# Anionic metabolites of mouse extensor digitorum longus muscle on a control diet (HILIC negative mode)

Extensor digitorum longus, a fast glycolytic hindlimb muscle, was taken from young adult male C57BL/6J mice fed a purified control diet, the reference group of a study on restricting dietary methionine and cysteine. Metabolites were extracted from cryo-ground tissue with cold methanol, acetonitrile and water and measured by hydrophilic interaction chromatography with negative-ion mass spectrometry, which favours acids, phosphates and free fatty acids.

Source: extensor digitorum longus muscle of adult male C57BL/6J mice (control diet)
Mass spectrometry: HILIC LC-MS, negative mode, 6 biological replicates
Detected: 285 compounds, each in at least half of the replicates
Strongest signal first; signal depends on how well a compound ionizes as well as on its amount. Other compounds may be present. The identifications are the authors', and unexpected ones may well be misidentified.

| Rank | Metabolite | Detected in |
| --- | --- | --- |
| 1 | Taurine | 6/6 |
| 2 | Carnosine | 6/6 |
| 3 | Alanine | 6/6 |
| 4 | Homocarnosine or Anserine | 6/6 |
| 5 | Pyruvic acid | 6/6 |
| 6 | FA 18:1 | 6/6 |
| 7 | Malic acid | 6/6 |
| 8 | Hexose phosphate | 6/6 |
| 9 | FA 18:2 | 6/6 |
| 10 | Creatine | 6/6 |
| 11 | Methylmalonic acid | 6/6 |
| 12 | ATP | 6/6 |
| 13 | Succinic acid | 6/6 |
| 14 | FA 16:1 | 6/6 |
| 15 | Glycerol 3-phosphate | 6/6 |
| 16 | IMP | 6/6 |
| 17 | Glutamine | 6/6 |
| 18 | Phosphocreatine | 6/6 |
| 19 | Myristic acid | 6/6 |
| 20 | FA 22:6 | 6/6 |
| 21 | FA 20:4 | 6/6 |
| 22 | Pyrophosphate | 6/6 |
| 23 | Glutamic acid | 6/6 |
| 24 | Citric acid | 6/6 |
| 25 | Fumaric acid | 6/6 |
| 26 | FA 15:0 | 6/6 |
| 27 | FA 18:3 | 6/6 |
| 28 | NAD+ | 6/6 |
| 29 | Indoleacetaldehyde | 6/6 |
| 30 | 2-Hydroxyvaleric acid | 6/6 |
| 31 | AMP | 6/6 |
| 32 | ADP | 6/6 |
| 33 | FA 22:5 | 6/6 |
| 34 | FA 17:0 | 6/6 |
| 35 | Galactose or myo-Inositol | 6/6 |
| 36 | FA 20:1 | 6/6 |
| 37 | Valine | 6/6 |
| 38 | Glycine | 6/6 |
| 39 | Methylhistidine | 6/6 |
| 40 | Fructose 1,6-bisphosphate | 6/6 |
| 41 | Proline | 6/6 |
| 42 | FA 13:0 | 6/6 |
| 43 | Phenylalanine | 6/6 |
| 44 | Pyroglutamic acid | 6/6 |
| 45 | Allantoin | 6/6 |
| 46 | FA 20:3 | 6/6 |
| 47 | Glucose | 6/6 |
| 48 | N-Acetylaspartic acid | 6/6 |
| 49 | Cholesterol sulfate | 6/6 |
| 50 | Histidine | 6/6 |
| 51 | FA 14:1 | 6/6 |
| 52 | Homoserine or Threonine | 6/6 |
| 53 | FA 20:2 | 6/6 |
| 54 | FA 15:2 | 6/6 |
| 55 | Aspartic acid | 6/6 |
| 56 | FA 17:1 | 6/6 |
| 57 | Undecanoic acid | 6/6 |
| 58 | FA 22:4 | 6/6 |
| 59 | 2-Deoxyglucose or Fucose | 6/6 |
| 60 | Adenine | 6/6 |
| 61 | Uridine | 6/6 |
| 62 | Erythrose 4-phosphate | 6/6 |
| 63 | Taurocyamine | 6/6 |
| 64 | Glucosamine 6-phosphate | 6/6 |
| 65 | Inosine | 6/6 |
| 66 | N-Acetylserine | 6/6 |
| 67 | Serine | 6/6 |
| 68 | UTP | 6/6 |
| 69 | Citramalic acid | 6/6 |
| 70 | Citrulline | 6/6 |
| 71 | N-Palmitoyl taurine | 6/6 |
| 72 | Lysine | 6/6 |
| 73 | Pantothenic acid | 6/6 |
| 74 | 4-Hydroxybenzaldehyde | 6/6 |
| 75 | Glyceraldehyde 3-phosphate or Dihydroxyacetone phosphate | 6/6 |
| 76 | N-Stearoyl taurine | 6/6 |
| 77 | ADP-ribose | 6/6 |
| 78 | FA 19:0 | 6/6 |
| 79 | Arginine | 6/6 |
| 80 | UDP-N-acetylglucosamine | 6/6 |
| 81 | Aconitic acid | 6/6 |
| 82 | Adenosine | 6/6 |
| 83 | Malonic acid | 6/6 |
| 84 | Indoxyl sulfate | 6/6 |
| 85 | FA 14:2 | 6/6 |
| 86 | Dimethylglycine or GABA | 6/6 |
| 87 | FA 16:2 | 6/6 |
| 88 | N-Oleoyl taurine | 6/6 |
| 89 | UDP-glucose | 6/6 |
| 90 | Citraconic acid | 6/6 |
| 91 | FA 19:1 | 6/6 |
| 92 | Nicotinamide | 6/6 |
| 93 | N-Acetylaspartylglutamic acid | 6/6 |
| 94 | 5-Aminolevulinic acid or Propionylglycine | 6/6 |
| 95 | Phosphoethanolamine | 6/6 |
| 96 | Threonic acid | 6/6 |
| 97 | Thymidine | 6/6 |
| 98 | FA 15:1 | 6/6 |
| 99 | N-Linoleoyl taurine | 6/6 |
| 100 | Histamine | 6/6 |
| 101 | 2-Hydroxycaproic acid | 6/6 |
| 102 | Tryptophan | 6/6 |
| 103 | Phosphoenolpyruvic acid | 6/6 |
| 104 | 2-Oxoglutaric acid | 6/6 |
| 105 | Thiamine monophosphate | 6/6 |
| 106 | Acetylglycine | 6/6 |
| 107 | Hypoxanthine | 6/6 |
| 108 | FA 22:1 | 6/6 |
| 109 | Asparagine | 6/6 |
| 110 | Glycolic acid | 6/6 |
| 111 | Glutathione disulfide | 6/6 |
| 112 | 3-Hydroxy-3-methylglutaric acid | 6/6 |
| 113 | O-Acetylserine | 6/6 |
| 114 | FA 18:4 | 6/6 |
| 115 | CMP-N-acetylneuraminic acid | 6/6 |
| 116 | Deoxyuridine | 6/6 |
| 117 | Cinnamic acid | 6/6 |
| 118 | Cytidine | 6/6 |
| 119 | Hexanoylglycine | 6/6 |
| 120 | Fucose 1-phosphate | 6/6 |
| 121 | Glyceric acid | 6/6 |
| 122 | Urocanic acid | 6/6 |
| 123 | Ribose 5-phosphate | 6/6 |
| 124 | 3-Methylglutaconic acid | 6/6 |
| 125 | FA 24:6 | 6/6 |
| 126 | UMP | 6/6 |
| 127 | 3-Methylindole | 6/6 |
| 128 | 2-Hydroxyadipic acid | 6/6 |
| 129 | GMP | 6/6 |
| 130 | Uracil | 6/6 |
| 131 | CDP-ethanolamine | 6/6 |
| 132 | Oleoyl ethanolamide | 6/6 |
| 133 | Acetylphosphate | 6/6 |
| 134 | FA 24:1 | 6/6 |
| 135 | Ornithine | 6/6 |
| 136 | Indole-3-carboxylic acid or 2-Indolecarboxylic acid | 6/6 |
| 137 | UDP | 6/6 |
| 138 | 5'-Methylthioadenosine | 6/6 |
| 139 | Dihydrouracil | 6/6 |
| 140 | CTP | 6/6 |
| 141 | Ureidopropionic acid | 6/6 |
| 142 | CAR 26:0 | 6/6 |
| 143 | Sphingosine | 6/6 |
| 144 | Ribitol | 6/6 |
| 145 | Methyl glucoside | 6/6 |
| 146 | NADP+ | 6/6 |
| 147 | Glutaric acid | 6/6 |
| 148 | Aminoadipic acid | 6/6 |
| 149 | Taurodeoxycholic acid | 6/6 |
| 150 | FA 22:2 | 6/6 |
| 151 | FA 21:1 | 6/6 |
| 152 | N-Glycolylneuraminic acid | 6/6 |
| 153 | Tyrosine | 6/6 |
| 154 | GTP | 6/6 |
| 155 | 2-Aminooctanoic acid | 6/6 |
| 156 | Sphingosine 20:1 | 6/6 |
| 157 | FA 24:5 | 6/6 |
| 158 | Glutathione | 6/6 |
| 159 | FA 17:2 | 6/6 |
| 160 | Hydroxypyruvic acid | 6/6 |
| 161 | FA 22:3 | 6/6 |
| 162 | GDP-mannose | 6/6 |
| 163 | Guanosine | 6/6 |
| 164 | UDP-glucuronic acid | 6/6 |
| 165 | CAR 16:0 | 6/6 |
| 166 | CAR 28:0 | 6/6 |
| 167 | CMP | 6/6 |
| 168 | FA 19:2 | 6/6 |
| 169 | Pipecolic acid | 6/6 |
| 170 | Lithocholic acid | 6/6 |
| 171 | CAR 18:1 | 6/6 |
| 172 | Tauroursodeoxycholic acid | 6/6 |
| 173 | FA 24:2 | 6/6 |
| 174 | FA 26:5 | 6/6 |
| 175 | Dimethylmalonic acid | 6/6 |
| 176 | Glycerophosphocholine | 6/6 |
| 177 | Deoxycytidine | 6/6 |
| 178 | Arabinose | 6/6 |
| 179 | Acetylcarnitine | 6/6 |
| 180 | N-Acetyllysine or N6-Acetyllysine | 6/6 |
| 181 | Capryloylglycine | 6/6 |
| 182 | Adenosine 2',3'-cyclic phosphate | 6/6 |
| 183 | Sucrose | 6/6 |
| 184 | Acetoin | 6/6 |
| 185 | Thymine | 6/6 |
| 186 | Butyrylglycine | 6/6 |
| 187 | Mannitol 1-phosphate | 6/6 |
| 188 | CAR 18:2 | 6/6 |
| 189 | Ophthalmic acid | 6/6 |
| 190 | N-Formylmethionine | 6/6 |
| 191 | IDP | 6/6 |
| 192 | N-Acetylornithine | 6/6 |
| 193 | Lactose | 6/6 |
| 194 | Argininosuccinic acid | 6/6 |
| 195 | Thiamine pyrophosphate | 6/6 |
| 196 | Indolelactic acid | 6/6 |
| 197 | CDP | 6/6 |
| 198 | Cortisol | 6/6 |
| 199 | N-Acetylglutamine | 6/6 |
| 200 | FAD | 5/6 |
| 201 | GDP | 6/6 |
| 202 | Tetrahydrocortisone | 6/6 |
| 203 | 6-Phosphogluconic acid | 5/6 |
| 204 | FA 26:4 | 6/6 |
| 205 | S-Adenosylhomocysteine | 6/6 |
| 206 | Sphingosine 1-phosphate | 6/6 |
| 207 | CAR 16:1 | 6/6 |
| 208 | Diaminopimelic acid | 6/6 |
| 209 | Trehalose 6-phosphate | 6/6 |
| 210 | N-Acetylneuraminic acid | 6/6 |
| 211 | ADP-glucose | 5/6 |
| 212 | Methylcitric acid | 6/6 |
| 213 | FA 23:1 | 6/6 |
| 214 | Dihydroxybenzoic acid | 6/6 |
| 215 | Oxaloacetic acid | 6/6 |
| 216 | 5-Keto-gluconic acid | 6/6 |
| 217 | N-Acetylasparagine | 6/6 |
| 218 | Glucosamine 6-sulfate | 5/6 |
| 219 | Biotin | 6/6 |
| 220 | 3-Nitrotyrosine | 6/6 |
| 221 | CAR 14:0 | 6/6 |
| 222 | Cytosine | 6/6 |
| 223 | Indole-3-acetamide | 6/6 |
| 224 | Methionine sulfoxide | 6/6 |
| 225 | Stachyose | 6/6 |
| 226 | Xylose | 6/6 |
| 227 | Glycylproline | 6/6 |
| 228 | Tricarballylic acid | 6/6 |
| 229 | 3-Methyladipic acid | 6/6 |
| 230 | Indole-3-propionic acid | 6/6 |
| 231 | Cysteine-glutathione disulfide | 6/6 |
| 232 | Cystine | 6/6 |
| 233 | Galacturonic acid | 6/6 |
| 234 | Homocysteic acid | 6/6 |
| 235 | Mesoxalic acid | 6/6 |
| 236 | Cholic acid | 6/6 |
| 237 | Homocitrulline | 6/6 |
| 238 | N-Glutamyl taurine | 6/6 |
| 239 | Raffinose | 6/6 |
| 240 | Mevalonic acid | 6/6 |
| 241 | Glycerol | 6/6 |
| 242 | CAR 18:0 | 6/6 |
| 243 | Methylimidazoleacetic acid | 6/6 |
| 244 | FA 26:6 | 6/6 |
| 245 | 2,3-Bisphosphoglyceric acid | 6/6 |
| 246 | Guanidoacetic acid | 6/6 |
| 247 | CAR 14:1 | 6/6 |
| 248 | Fucitol | 6/6 |
| 249 | 2-Oxoadipic acid | 6/6 |
| 250 | SM 18:1;O2/18:0 | 6/6 |
| 251 | dTTP | 6/6 |
| 252 | Phosphoserine | 6/6 |
| 253 | CAR 12:0 | 6/6 |
| 254 | 3-Deoxy-D-glycero-D-galacto-2-nonulosonic acid | 6/6 |
| 255 | Acetyl-CoA | 6/6 |
| 256 | 1-Pyrroline-5-carboxylic acid | 6/6 |
| 257 | N-Lignoceryl taurine | 6/6 |
| 258 | Muramic acid | 6/6 |
| 259 | Hypotaurine | 5/6 |
| 260 | CAR 3:1 | 6/6 |
| 261 | Orotic acid | 6/6 |
| 262 | Threitol | 6/6 |
| 263 | Ribothymidine | 6/6 |
| 264 | Pterin | 6/6 |
| 265 | CAR 16:2 | 5/6 |
| 266 | Carbamoyl phosphate | 6/6 |
| 267 | Pyridoxamine 5'-phosphate | 6/6 |
| 268 | CAR 10:0 | 5/6 |
| 269 | dAMP | 5/6 |
| 270 | CAR 15:0 | 6/6 |
| 271 | Carnitine | 6/6 |
| 272 | Thiamine | 6/6 |
| 273 | Carbamoylaspartic acid | 6/6 |
| 274 | FMN | 6/6 |
| 275 | N-alpha-Acetylarginine | 6/6 |
| 276 | Xanthurenic acid | 6/6 |
| 277 | Mevalonic acid 5-phosphate | 6/6 |
| 278 | Tryptophanol | 6/6 |
| 279 | Xanthylic acid | 5/6 |
| 280 | Pyridoxal 5'-phosphate | 6/6 |
| 281 | CAR 14:2 | 5/6 |
| 282 | Saccharopine | 6/6 |
| 283 | 5-Hydroxytryptophan | 6/6 |
| 284 | Glucosamine | 6/6 |
| 285 | 4-Trimethylammoniobutanoic acid | 4/6 |

Taurine is by far the leading signal, followed by carnosine, alanine and anserine or homocarnosine. Glycolytic and citric acid cycle intermediates such as pyruvate, hexose phosphate, malate, succinate and citrate are prominent, as expected for a muscle that depends on glycolysis. Free fatty acids, chiefly oleic and linoleic acid, are also detected.